Title: Eif6 – Eukaryotic translation initiation factor 6 in Cricetulus griseus [G3HAQ2]

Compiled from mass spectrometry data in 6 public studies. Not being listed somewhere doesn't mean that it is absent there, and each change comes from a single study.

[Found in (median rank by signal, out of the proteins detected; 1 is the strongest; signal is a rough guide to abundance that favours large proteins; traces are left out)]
CHO-K1 cells: rank 450 of 4400 (3 studies, 180 to 690)
V79 cells: rank 330 of 2200 (1 study)
CHO-K1GS cells: rank 880 of 4700 (1 study)

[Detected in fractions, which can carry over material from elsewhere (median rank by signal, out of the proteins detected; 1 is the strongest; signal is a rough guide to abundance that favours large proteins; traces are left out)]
CHO cells, culture medium: rank 290 of 1400 (1 study)
CHO cells, subcellular fractions pooled: rank 600 of 4600 (1 study)